== TNN Tenascin-N, Homo sapiens ==

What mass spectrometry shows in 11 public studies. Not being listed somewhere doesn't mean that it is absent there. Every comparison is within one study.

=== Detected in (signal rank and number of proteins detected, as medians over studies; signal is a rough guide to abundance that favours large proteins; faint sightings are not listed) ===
  tooth dentine — rank 48 of 120 (1 study)
  jaw bone — rank 100 of 190 (1 study)
  nasal mucosa — rank 1900 of 4000 (1 study)
  high-grade glioma — rank 2600 of 4600 (1 study)
  craniopharyngioma — rank 2300 of 3600 (1 study)
  breast — rank 2800 of 4200 (2 studies, 1600 to 4100)

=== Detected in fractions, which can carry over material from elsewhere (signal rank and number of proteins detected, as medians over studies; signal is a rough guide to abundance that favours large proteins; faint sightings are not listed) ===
  blood plasma, depleted of abundant proteins — rank 310 of 1300 (2 studies, 300 to 330)

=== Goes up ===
  DON plus prostratin vs untreated [human U1 promonocytic cells latently infected with HIV-1]: 1.4-fold (n=3)

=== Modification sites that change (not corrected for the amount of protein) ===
  S727 phosphorylation (Q9UQP3): 30 min anti-IgM stimulation vs unstimulated, both with DMSO solvent [human BL-2 Burkitt lymphoma cells]: 1.8-fold lower (n=2)